# ATPase family AAA domain-containing protein 2 (Atad2) in Rattus norvegicus

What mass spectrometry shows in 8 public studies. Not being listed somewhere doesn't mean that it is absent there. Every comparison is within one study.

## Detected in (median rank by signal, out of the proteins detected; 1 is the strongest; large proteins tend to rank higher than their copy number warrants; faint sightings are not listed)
R28 cells  no. 1200 of 4200 (1 study)
INS-1 cells  no. 1800 of 5000 (1 study)
RCS cells  no. 1900 of 3400 (1 study)
primitive heart tube  no. 2700 of 7100 (1 study)
heart primordium  no. 3100 of 7200 (1 study)
thymus  no. 2600 of 3800 (1 study)
INS-1E cells  no. 5100 of 10000 (1 study)

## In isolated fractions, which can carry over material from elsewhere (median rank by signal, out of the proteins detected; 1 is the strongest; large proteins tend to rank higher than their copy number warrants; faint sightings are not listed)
INS-1E cells, nucleus  no. 1000 of 9300 (1 study)

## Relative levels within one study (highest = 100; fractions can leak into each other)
fractions of INS-1E cells: nucleus 100, whole 6, membranes 2

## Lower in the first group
3 days of differentiation vs undifferentiated myoblasts — membrane-enriched fraction of rat L6 myoblast cell line differentiated into myotubes — 1.5-fold (n=3)
7-day myotubes vs undifferentiated myoblasts — membrane-enriched fraction of rat L6 myoblast cell line differentiated into myotubes — 1.8-fold (n=3)
Torin1 vs untreated, Fam134a knockout — rat RCS chondrosarcoma cells — 1.8-fold (n=4)

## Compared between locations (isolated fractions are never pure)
membrane fraction vs total lysate — Rattus norvegicus INS-1E cells — 3.5-fold lower (n=3)
nucleus vs total lysate — Rattus norvegicus INS-1E cells — 15-fold higher (n=3)

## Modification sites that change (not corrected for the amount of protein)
S322 and/or S327 phosphorylation (D3ZJD2): hyperosmotic stress vs untreated — differentiated rat L6 myotubes — 1.9-fold lower (n=3)